Title: TG 14:1_34:2

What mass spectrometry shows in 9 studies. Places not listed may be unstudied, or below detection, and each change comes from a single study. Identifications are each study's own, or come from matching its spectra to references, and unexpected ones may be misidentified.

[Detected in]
  blood plasma (Homo sapiens) — 3 studies
  blood serum (Homo sapiens) — 1 study
  umbilical cord blood plasma (Homo sapiens) — 1 study
  MCF-7 cells (Homo sapiens) — 1 study
  T-47D cells (Homo sapiens) — 1 study
  A549 cells (Homo sapiens) — 1 study
  white adipose tissue (Myotis lucifugus) — 1 study

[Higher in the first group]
  bone marrow-derived macrophages from male C57BL/6J mice | TLR2 ligand (48 h) vs no ligand, both preloaded with acetylated LDL | 2-fold (n=4)
  bone marrow-derived macrophages from male C57BL/6J mice | TLR3 ligand (48 h) vs no ligand, both preloaded with acetylated LDL | 6.9-fold (n=4)
  bone marrow-derived macrophages from male C57BL/6J mice | TLR4 ligand (48 h) vs no ligand, both preloaded with acetylated LDL | 59-fold (n=4)
  bone marrow-derived macrophages from male C57BL/6J mice | TLR7 ligand (48 h) vs no ligand, both preloaded with acetylated LDL | 44-fold (n=4)
  bone marrow-derived macrophages from male C57BL/6J mice | TLR9 ligand (48 h) vs no ligand, both preloaded with acetylated LDL | 2.7-fold (n=4)

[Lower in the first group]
  human MCF-7 breast cancer cells | palbociclib (200 nM, 7 days) vs DMSO | 1.7-fold (n=4)
  human T-47D breast cancer cells | palbociclib (200 nM, 7 days) vs DMSO | 1.7-fold (n=4)
  human T-47D breast cancer cells | giredestrant plus palbociclib (7 days) vs DMSO | 2.3-fold (n=4)